**HNRNPF (Heterogeneous nuclear ribonucleoprotein F), Macaca fascicularis**

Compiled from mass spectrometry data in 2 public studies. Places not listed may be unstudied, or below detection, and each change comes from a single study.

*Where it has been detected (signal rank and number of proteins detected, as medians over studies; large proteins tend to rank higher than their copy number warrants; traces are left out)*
• spinal cord | rank 1800 of 5200 (1 study)
• liver | rank 2100 of 4300 (1 study)
• cerebral cortex | rank 2500 of 5300 (1 study)